## Protein composition of blood plasma from uninfected C57BL/6 mice (rows 1–283 of 851)

Small volumes of blood were taken from the tail tip of uninfected C57BL/6 mice, mixed with anticoagulant and centrifuged to obtain plasma. The plasma was digested and profiled by label-free DIA mass spectrometry. These mice served as controls in a study of how haptoglobin deficiency affects Trypanosoma brucei infection.

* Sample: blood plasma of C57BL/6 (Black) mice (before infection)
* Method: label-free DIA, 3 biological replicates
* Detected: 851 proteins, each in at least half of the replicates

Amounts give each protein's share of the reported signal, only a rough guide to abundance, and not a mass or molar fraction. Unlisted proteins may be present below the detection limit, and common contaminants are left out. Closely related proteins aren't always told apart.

| rank | gene name | protein name | share (ppm) | seen in |
| --- | --- | --- | --- | --- |
| 1 | Alb | Albumin | 360000 | 3/3 |
| 2 | Apoa1 | Apolipoprotein A-I | 75000 | 3/3 |
| 3 | Hbb-bs | Beta-globin | 52000 | 3/3 |
| 4 | Serpina1b | Alpha-1-antitrypsin 1-2 | 40000 | 3/3 |
| 5 | Tf | Serotransferrin | 39000 | 3/3 |
| 6 | Pzp | Pregnancy zone protein | 37000 | 3/3 |
| 7 | Hba | Hemoglobin subunit alpha | 35000 | 3/3 |
| 8 | C3 | Complement C3 | 21000 | 3/3 |
| 9 | Serpina1d | Alpha-1-antitrypsin 1-4 | 20000 | 3/3 |
| 10 | Hpx | Hemopexin | 18000 | 3/3 |
| 11 | Ttr | Transthyretin | 18000 | 3/3 |
| 12 | Serpina1a | Alpha-1-antitrypsin 1-1 | 17000 | 3/3 |
| 13 | Fgg | Fibrinogen gamma chain | 12000 | 3/3 |
| 14 | Ces1c | Carboxylesterase 1C | 11000 | 3/3 |
| 15 | Fgb | Fibrinogen beta chain | 11000 | 3/3 |
| 16 | Kng2 | HMW kininogen-II | 9300 | 3/3 |
| 17 | Fga | Fibrinogen alpha chain | 9100 | 3/3 |
| 18 | Serpinc1 | Antithrombin-III | 8800 | 3/3 |
| 19 | Kng1 | Kininogen-1 | 7700 | 3/3 |
| 20 | Mug1 | Murinoglobulin-1 | 7700 | 3/3 |
| 21 | Plg | Plasminogen | 7600 | 3/3 |
| 22 | Apoh | Beta-2-glycoprotein 1 | 7300 | 3/3 |
| 23 | Gc | Vitamin D-binding protein | 6500 | 3/3 |
| 24 | Hrg | Histidine-rich glycoprotein | 5300 | 3/3 |
| 25 | Gsn | Gelsolin | 5000 | 3/3 |
| 26 | Serpina3k | Serine protease inhibitor A3K | 4900 | 3/3 |
| 27 | Apoc1 | Apolipoprotein C-I | 4800 | 3/3 |
| 28 | Apoe | Apolipoprotein E | 4700 | 3/3 |
| 29 | Cp | Ceruloplasmin | 4700 | 3/3 |
| 30 | Ighm | Immunoglobulin heavy constant mu | 3800 | 3/3 |
| 31 | Ahsg | Alpha-2-HS-glycoprotein | 3800 | 3/3 |
| 32 | Serpinf2 | Alpha-2-antiplasmin | 3700 | 3/3 |
| 33 | Fn1 | Fibronectin | 3600 | 3/3 |
| 34 | Itih4 | Inter alpha-trypsin inhibitor, heavy chain 4 | 3500 | 3/3 |
| 35 | Apoa4 | Apolipoprotein A-IV | 3300 | 3/3 |
| 36 | Fetub | Fetuin-B | 3200 | 3/3 |
| 37 | Ighg1 | Ig gamma-1 chain C region, membrane-bound form | 3100 | 3/3 |
| 38 | Ighg2b | Immunoglobulin heavy constant gamma 2B | 2900 | 3/3 |
| 39 | F2 | Prothrombin | 2800 | 3/3 |
| 40 | Cfh | Complement factor H | 2500 | 3/3 |
| 41 | Gpld1 | Phosphatidylinositol-glycan-specific phospholipase D | 2200 | 3/3 |
| 42 | Cfd | Complement factor D | 2200 | 3/3 |
| 43 | Igha | Immunoglobulin heavy constant alpha | 2200 | 3/3 |
| 44 | Cpn2 | Carboxypeptidase N subunit 2 | 2200 | 3/3 |
| 45 | H2-Q8 | H-2 class I histocompatibility antigen, Q8 alpha chain | 2200 | 3/3 |
| 46 | Serpina6 | Corticosteroid-binding globulin | 1900 | 3/3 |
| 47 | Ighg3 | Ig gamma-3 chain C region | 1900 | 3/3 |
| 48 | Cfi | Complement factor I | 1800 | 3/3 |
| 49 | H2-Q10 | H-2 class I histocompatibility antigen, Q10 alpha chain | 1800 | 3/3 |
| 50 | Inhca | Inhibitor of carbonic anhydrase | 1700 | 3/3 |
| 51 | Cfb | Complement factor B | 1700 | 3/3 |
| 52 | Rbp4 | Retinol-binding protein 4 | 1700 | 3/3 |
| 53 | Serping1 | Plasma protease C1 inhibitor | 1600 | 3/3 |
| 54 | Itih2 | Inter-alpha-trypsin inhibitor heavy chain H2 | 1600 | 3/3 |
| 55 | Apoc3 | Apolipoprotein C-III | 1600 | 3/3 |
| 56 | Serpina3m | Serine protease inhibitor A3M | 1400 | 3/3 |
| 57 | Ighv1-31 | Immunoglobulin heavy variable 1-31 | 1400 | 3/3 |
| 58 | Lum | Lumican | 1400 | 3/3 |
| 59 | Gpx5 | Epididymal secretory glutathione peroxidase | 1300 | 3/3 |
| 60 | Afm | Afamin | 1200 | 3/3 |
| 61 | Ambp | Protein AMBP | 1200 | 3/3 |
| 62 | Adipoq | Adiponectin | 1200 | 3/3 |
| 63 | Clu | Clusterin | 1100 | 3/3 |
| 64 | B2m | Beta-2-microglobulin | 1100 | 3/3 |
| 65 | Gpx3 | Glutathione peroxidase 3 | 1100 | 3/3 |
| 66 | Cpn1 | Carboxypeptidase N catalytic chain | 1100 | 3/3 |
| 67 | Apob | Apolipoprotein B-100 | 1000 | 3/3 |
| 68 | Igkv1-122 | Immunoglobulin kappa chain variable 1-122 | 1000 | 3/3 |
| 69 | Igkv6-14 | Immunoglobulin kappa variable 6-14 | 1000 | 3/3 |
| 70 | Klkb1 | Plasma kallikrein | 980 | 3/3 |
| 71 | Serpina3n | Serine protease inhibitor A3N | 940 | 3/3 |
| 72 | Pon1 | Serum paraoxonase/arylesterase 1 | 940 | 3/3 |
| 73 | C4bpa | C4b-binding protein | 930 | 3/3 |
| 74 | Vtn | Vitronectin | 920 | 3/3 |
| 75 | Apom | Apolipoprotein M | 890 | 3/3 |
| 76 | Ighv1-82 | Immunoglobulin heavy variable 1-82 | 890 | 3/3 |
| 77 | Serpind1 | Heparin cofactor 2 | 880 | 3/3 |
| 78 | Iglv1 | Ig lambda-1 chain V region | 860 | 3/3 |
| 79 | Azgp1 | Zinc-alpha-2-glycoprotein | 860 | 3/3 |
| 80 | Qsox1 | Sulfhydryl oxidase 1 | 840 | 3/3 |
| 81 | Apoa2 | Apolipoprotein A-II | 840 | 3/3 |
| 82 | F10 | Coagulation factor X | 820 | 3/3 |
| 83 | Ca2 | Carbonic anhydrase 2 | 810 | 3/3 |
| 84 | C4b | Complement C4-B | 810 | 3/3 |
| 85 | Itih1 | Inter-alpha-trypsin inhibitor heavy chain H1 | 790 | 3/3 |
| 86 | Actc1 | Actin, alpha cardiac muscle 1 | 750 | 3/3 |
| 87 | Apoc4 | Apolipoprotein C-IV | 740 | 3/3 |
| 88 | Lifr | Leukemia inhibitory factor receptor | 740 | 3/3 |
| 89 | Pglyrp2 | N-acetylmuramoyl-L-alanine amidase | 730 | 3/3 |
| 90 | Cfp | Properdin | 710 | 3/3 |
| 91 | Mgam | Maltase-glucoamylase | 700 | 3/3 |
| 92 | F13a1 | Coagulation factor XIII A chain | 700 | 3/3 |
| 93 | Itih3 | Inter-alpha-trypsin inhibitor heavy chain H3 | 680 | 3/3 |
| 94 | Igkv5-39 | Immunoglobulin kappa variable 5-39 | 660 | 3/3 |
| 95 | Il1rap | Interleukin-1 receptor accessory protein | 660 | 3/3 |
| 96 | Agt | Angiotensinogen | 650 | 3/3 |
| 97 | Ecm1 | Extracellular matrix protein 1 | 650 | 3/3 |
| 98 | Cfhr2 | Complement factor H-related 2 | 640 | 3/3 |
| 99 | Mbl2 | Mannose-binding protein C | 590 | 3/3 |
| 100 | Cpb2 | Carboxypeptidase B2 | 570 | 3/3 |
| 101 | P01647 | Ig kappa chain V-V region HP 124E1 | 560 | 3/3 |
| 102 | Serpina10 | Protein Z-dependent protease inhibitor | 540 | 3/3 |
| 103 | Ighg2c | Immunoglobulin heavy constant gamma 2C | 540 | 3/3 |
| 104 | F12 | Coagulation factor XII | 530 | 3/3 |
| 105 | C5 | Complement C5 | 530 | 3/3 |
| 106 | Ighv4-1 | Immunoglobulin heavy variable 4-1 | 510 | 3/3 |
| 107 | F13b | Coagulation factor XIII B chain | 490 | 3/3 |
| 108 | Actb/Actg1 | Actin, cytoplasmic 1 | 450 | 3/3 |
| 109 | Apod | Apolipoprotein D | 440 | 3/3 |
| 110 | Orm1 | Alpha-1-acid glycoprotein 1 | 430 | 3/3 |
| 111 | Igkv5-48 | Immunoglobulin kappa variable 5-48 | 420 | 3/3 |
| 112 | Egfr | Epidermal growth factor receptor | 400 | 3/3 |
| 113 | Fcn1 | Ficolin-1 | 400 | 3/3 |
| 114 | Igkv6-15 | Immunoglobulin kappa variable 6-15 | 400 | 3/3 |
| 115 | P01660 | Ig kappa chain V-III region PC 3741/TEPC 111 | 380 | 3/3 |
| 116 | Hgfac | Hepatocyte growth factor activator serine protease | 380 | 3/3 |
| 117 | Prdx2 | Peroxiredoxin-2 | 380 | 3/3 |
| 118 | Pi16 | Peptidase inhibitor 16 | 370 | 3/3 |
| 119 | C1qb | Complement C1q subcomponent subunit B | 360 | 3/3 |
| 120 | Mbl1 | Mannose-binding protein A | 360 | 3/3 |
| 121 | P01878 | Ig alpha chain C region | 340 | 3/3 |
| 122 | Lcat | Phosphatidylcholine-sterol acyltransferase | 340 | 3/3 |
| 123 | Cd5l | CD5 antigen-like | 330 | 3/3 |
| 124 | Apon | Apolipoprotein N | 330 | 3/3 |
| 125 | Ighv7-1 | Immunoglobulin heavy variable 7-1 | 320 | 3/3 |
| 126 | H2bc21/H2bc26/H2bu2 | Histone H2B type 2-E | 310 | 3/3 |
| 127 | A1bg | Alpha-1B-glycoprotein | 300 | 3/3 |
| 128 | C9 | Complement component C9 | 290 | 3/3 |
| 129 | P01675 | Ig kappa chain V-VI region XRPC 44 | 280 | 3/3 |
| 130 | C1s1 | Complement C1s-1 subcomponent | 280 | 3/3 |
| 131 | Ighv6-3 | Immunoglobulin heavy variable 6-3 | 270 | 3/3 |
| 132 | Spp2 | Secreted phosphoprotein 24 | 260 | 3/3 |
| 133 | Igkv4-58 | Immunoglobulin kappa variable 4-58 | 260 | 3/3 |
| 134 | Fbln1 | Fibulin-1 | 260 | 3/3 |
| 135 | Igkv1-135 | Immunoglobulin kappa variable 1-135 | 260 | 3/3 |
| 136 | Ighv9-4 | Immunoglobulin heavy variable 9-4 | 260 | 3/3 |
| 137 | Apoc2 | Apolipoprotein C-II | 250 | 3/3 |
| 138 | Igkv3-7 | Immunoglobulin kappa variable 3-7 | 250 | 3/3 |
| 139 | Pltp | Phospholipid transfer protein | 250 | 3/3 |
| 140 | Crp | C-reactive protein | 240 | 3/3 |
| 141 | Lrg1 | Leucine-rich HEV glycoprotein | 240 | 3/3 |
| 142 | Serpinf1 | Pigment epithelium-derived factor | 230 | 3/3 |
| 143 | Igfals | Insulin-like growth factor-binding protein complex acid labile subunit | 230 | 3/3 |
| 144 | C1qa | Complement C1q subcomponent subunit A | 230 | 3/3 |
| 145 | C8a | Complement component C8 alpha chain | 220 | 3/3 |
| 146 | Masp1 | Mannan-binding lectin serine protease 1 | 220 | 3/3 |
| 147 | Igkv8-30 | Immunoglobulin kappa chain variable 8-30 | 210 | 3/3 |
| 148 | P18528 | Ig heavy chain V region 6.96 | 210 | 3/3 |
| 149 | H2ac4/H2ac6/H2ac7/… | Histone H2A type 1-B | 200 | 3/3 |
| 150 | Jchain | Immunoglobulin J chain | 180 | 3/3 |
| 151 | P03976 | Ig kappa chain V-II region 17S29.1 | 180 | 3/3 |
| 152 | Blvrb | Flavin reductase (NADPH) | 180 | 3/3 |
| 153 | Mmp2 | 72 kDa type IV collagenase | 180 | 3/3 |
| 154 | Ppbp | Chemokine subfamily B Cys-X-Cys | 180 | 3/3 |
| 155 | Masp2 | Mannan-binding lectin serine protease 2 | 180 | 3/3 |
| 156 | Csf1r | Macrophage colony-stimulating factor 1 receptor | 170 | 3/3 |
| 157 | Igkv12-46 | Immunoglobulin kappa variable 12-46 | 170 | 3/3 |
| 158 | Cfhr4 | Complement factor H-related 4 | 170 | 3/3 |
| 159 | Ighv10-1 | Immunoglobulin heavy variable 10-1 | 170 | 3/3 |
| 160 | Ighv1-47 | Immunoglobulin heavy variable 1-47 | 170 | 3/3 |
| 161 | H4c1 | Histone H4 | 170 | 3/3 |
| 162 | Cpq | Carboxypeptidase Q | 160 | 3/3 |
| 163 | Ighv14-2 | Immunoglobulin heavy variable 14-2 | 160 | 3/3 |
| 164 | Igkc | Immunoglobulin kappa constant | 160 | 3/3 |
| 165 | Ighv6-6 | Immunoglobulin heavy variable 6-6 | 160 | 3/3 |
| 166 | Igkv12-44 | Immunoglobulin kappa variable 12-44 | 150 | 3/3 |
| 167 | C1qc | Complement C1q subcomponent subunit C | 150 | 3/3 |
| 168 | Tcn2 | Transcobalamin-2 | 150 | 3/3 |
| 169 | Igkv6-25 | Immunoglobulin kappa chain variable 6-25 | 150 | 3/3 |
| 170 | C1ra | Complement C1r-A subcomponent | 150 | 3/3 |
| 171 | Igkv6-23 | Immunoglobulin kappa variable 6-23 | 150 | 3/3 |
| 172 | Lrrc15 | Leucine-rich repeat-containing protein 15 | 150 | 3/3 |
| 173 | Ppia | Peptidyl-prolyl cis-trans isomerase A | 150 | 3/3 |
| 174 | C7 | Complement component C7 | 140 | 3/3 |
| 175 | Saa4 | Serum amyloid A-4 protein | 140 | 3/3 |
| 176 | Ctsb | Cathepsin B | 140 | 3/3 |
| 177 | Ces1b | Carboxylic ester hydrolase | 130 | 3/3 |
| 178 | P01671 | Ig kappa chain V-III region PC 7175 | 130 | 3/3 |
| 179 | Igkv6-32 | Immunoglobulin kappa variable 6-32 | 130 | 3/3 |
| 180 | C8g | Complement component C8 gamma chain | 130 | 3/3 |
| 181 | Efemp1 | EGF-containing fibulin-like extracellular matrix protein 1 | 130 | 3/3 |
| 182 | Ighv1-55 | Immunoglobulin heavy variable 1-55 | 120 | 3/3 |
| 183 | Ighv5-17 | Immunoglobulin heavy variable 5-17 | 120 | 3/3 |
| 184 | Sod1 | Superoxide dismutase [Cu-Zn] | 120 | 3/3 |
| 185 | AI182371 | Expressed sequence AI182371 | 120 | 3/3 |
| 186 | P01630 | Ig kappa chain V-II region 7S34.1 | 110 | 3/3 |
| 187 | Ighv7-3 | Immunoglobulin heavy variable 7-3 | 110 | 3/3 |
| 188 | Eef1a1 | Elongation factor 1-alpha 1 | 110 | 3/3 |
| 189 | Selenop | Selenoprotein P | 110 | 3/3 |
| 190 | Tfrc | Transferrin receptor protein 1 | 110 | 3/3 |
| 191 | Ighv14-1 | Immunoglobulin heavy variable 14-1 | 110 | 3/3 |
| 192 | P01804 | Ig heavy chain V-III region HPC76 | 100 | 3/3 |
| 193 | Pkm | Pyruvate kinase PKM | 100 | 3/3 |
| 194 | Gp1ba | Platelet glycoprotein Ib alpha chain | 100 | 3/3 |
| 195 | Ldha | L-lactate dehydrogenase A chain | 100 | 3/3 |
| 196 | Bche | Cholinesterase | 99 | 3/3 |
| 197 | P18525 | Ig heavy chain V region 5-84 | 98 | 3/3 |
| 198 | Ca1 | Carbonic anhydrase 1 | 98 | 3/3 |
| 199 | Ctse | Cathepsin E | 95 | 3/3 |
| 200 | C8b | Complement component C8 beta chain | 94 | 3/3 |
| 201 | Pros1 | Vitamin K-dependent protein S | 94 | 3/3 |
| 202 | Ighv1-62-2 | Immunoglobulin heavy variable 1-62-2 | 93 | 3/3 |
| 203 | Habp2 | Factor VII-activating protease | 93 | 3/3 |
| 204 | Postn | Periostin | 85 | 3/3 |
| 205 | Clec3b | Tetranectin | 83 | 3/3 |
| 206 | Mst1 | Hepatocyte growth factor-like protein | 82 | 3/3 |
| 207 | Col1a1 | Collagen alpha-1(I) chain | 82 | 3/3 |
| 208 | Pla2g7 | Platelet-activating factor acetylhydrolase | 80 | 3/3 |
| 209 | Serpina7 | Thyroxine-binding globulin | 78 | 3/3 |
| 210 | Gapdhrt2 | Glyceraldehyde-3-phosphate dehydrogenase | 76 | 3/3 |
| 211 | Glycam1 | Glycosylation-dependent cell adhesion molecule 1 | 75 | 2/3 |
| 212 | Tgfbi | Transforming growth factor-beta-induced protein ig-h3 | 72 | 3/3 |
| 213 | Krt19 | Keratin, type I cytoskeletal 19 | 72 | 3/3 |
| 214 | Igkv6-20 | Immunoglobulin kappa variable 6-20 | 72 | 3/3 |
| 215 | Pf4 | Platelet factor 4 | 72 | 3/3 |
| 216 | Orm2 | Alpha-1-acid glycoprotein 2 | 71 | 3/3 |
| 217 | Gpx1 | Glutathione peroxidase 1 | 70 | 3/3 |
| 218 | Gapdhs | Glyceraldehyde-3-phosphate dehydrogenase, testis-specific | 70 | 3/3 |
| 219 | Isg15 | Ubiquitin-like protein ISG15 | 70 | 3/3 |
| 220 | Cst6 | Cystatin E/M | 70 | 3/3 |
| 221 | Lcp1 | Plastin-2 | 69 | 3/3 |
| 222 | Cst3 | Cystatin-C | 69 | 3/3 |
| 223 | F5 | Coagulation factor V | 68 | 3/3 |
| 224 | Saa1 | Serum amyloid A-1 protein | 67 | 3/3 |
| 225 | Btd | Biotinidase | 67 | 3/3 |
| 226 | Vwf | von Willebrand factor | 67 | 3/3 |
| 227 | Igfbp3 | Insulin-like growth factor-binding protein 3 | 66 | 3/3 |
| 228 | Igf1 | Insulin-like growth factor 1 | 66 | 3/3 |
| 229 | Amy1 | Alpha-amylase 1 | 64 | 3/3 |
| 230 | Tuba1c | Tubulin alpha-1C chain | 64 | 3/3 |
| 231 | Tubb5 | Tubulin beta-5 chain | 62 | 3/3 |
| 232 | Proc | Vitamin K-dependent protein C | 62 | 3/3 |
| 233 | Thbs4 | Thrombospondin-4 | 61 | 3/3 |
| 234 | Psma1 | Proteasome subunit alpha type-1 | 60 | 3/3 |
| 235 | Ace | Angiotensin-converting enzyme | 60 | 3/3 |
| 236 | C6 | Complement component C6 | 59 | 3/3 |
| 237 | Prdx1 | Peroxiredoxin-1 | 58 | 3/3 |
| 238 | Igkv17-127 | Immunoglobulin kappa variable 17-127 | 57 | 3/3 |
| 239 | S100a9 | Protein S100-A9 | 56 | 3/3 |
| 240 | P04945 | Ig kappa chain V-VI region NQ2-6.1 | 56 | 3/3 |
| 241 | Ubb/Ubc/Rps27a/… | Polyubiquitin-B | 55 | 3/3 |
| 242 | Amy2a5 | Pancreatic alpha-amylase 2a5 | 55 | 3/3 |
| 243 | Psap | Prosaposin | 54 | 3/3 |
| 244 | Clec11a | C-type lectin domain family 11 member A | 54 | 3/3 |
| 245 | Igkv16-104 | Immunoglobulin kappa variable 16-104 | 53 | 3/3 |
| 246 | Apcs | Serum amyloid P-component | 53 | 3/3 |
| 247 | Nme2 | Nucleoside diphosphate kinase B | 53 | 3/3 |
| 248 | Lbp | Lipopolysaccharide-binding protein | 52 | 3/3 |
| 249 | Ncam1 | Neural cell adhesion molecule 1 | 51 | 3/3 |
| 250 | Cfhr1 | Complement factor H-related 1 | 51 | 3/3 |
| 251 | Pfn1 | Profilin-1 | 50 | 3/3 |
| 252 | Ngp | Neutrophilic granule protein | 50 | 3/3 |
| 253 | P01663 | Ig kappa chain V-III region PC 4050 | 49 | 3/3 |
| 254 | Iglc1 | Ig lambda-1 chain C region | 48 | 3/3 |
| 255 | F9 | Coagulation factor IX | 48 | 3/3 |
| 256 | Prdx6 | Peroxiredoxin-6 | 48 | 3/3 |
| 257 | Mug2 | Murinoglobulin-2 | 48 | 3/3 |
| 258 | Psma4 | Proteasome subunit alpha type-4 | 47 | 3/3 |
| 259 | Cd44 | CD44 antigen | 47 | 3/3 |
| 260 | Igkv14-111 | Ig kappa chain V-V region L6 | 47 | 3/3 |
| 261 | C2 | Complement C2 | 46 | 3/3 |
| 262 | Lyve1 | Lymphatic vessel endothelial hyaluronic acid receptor 1 | 45 | 3/3 |
| 263 | Fabp5 | Fatty acid-binding protein 5 | 45 | 3/3 |
| 264 | Fcgbp | Fc fragment of IgG binding protein | 45 | 3/3 |
| 265 | Hspa8 | Heat shock cognate 71 kDa protein | 44 | 3/3 |
| 266 | Psmb1 | Proteasome subunit beta type-1 | 44 | 3/3 |
| 267 | Psmb6 | Proteasome subunit beta type-6 | 43 | 3/3 |
| 268 | Col1a2 | Collagen alpha-2(I) chain | 43 | 3/3 |
| 269 | Cdh5 | Cadherin-5 | 43 | 3/3 |
| 270 | Man2b1 | Lysosomal alpha-mannosidase | 43 | 3/3 |
| 271 | Scgb1a1 | Uteroglobin | 42 | 3/3 |
| 272 | Sod3 | Extracellular superoxide dismutase [Cu-Zn] | 42 | 3/3 |
| 273 | Bpgm | Bisphosphoglycerate mutase | 42 | 3/3 |
| 274 | Igkv8-28 | Immunoglobulin kappa variable 8-28 | 42 | 3/3 |
| 275 | Fabp4 | Fatty acid-binding protein, adipocyte | 41 | 3/3 |
| 276 | Igkv10-94 | Immunoglobulin kappa variable 10-94 | 41 | 3/3 |
| 277 | Vim | Vimentin | 41 | 3/3 |
| 278 | Psma7 | Proteasome subunit alpha type-7 | 41 | 3/3 |
| 279 | Psmb4 | Proteasome subunit beta type-4 | 40 | 3/3 |
| 280 | Igkv9-120 | Immunoglobulin kappa chain variable 9-120 | 40 | 2/3 |
| 281 | Pnp | Purine nucleoside phosphorylase | 39 | 3/3 |
| 282 | Tb11.01.1680.v5 | polyubiquitin, putative | 39 | 2/3 |
| 283 | Pgp | Glycerol-3-phosphate phosphatase | 39 | 3/3 |

Albumin, apolipoprotein A-I, transferrin, complement C3, fibrinogen chains and several alpha-1-antitrypsin paralogues dominate, as expected for plasma. Haemoglobin chains rank very high, which likely reflects red-cell lysis in tiny tail-tip samples. Pregnancy zone protein and murinoglobulin-1 are abundant mouse protease inhibitors of the alpha-2-macroglobulin family.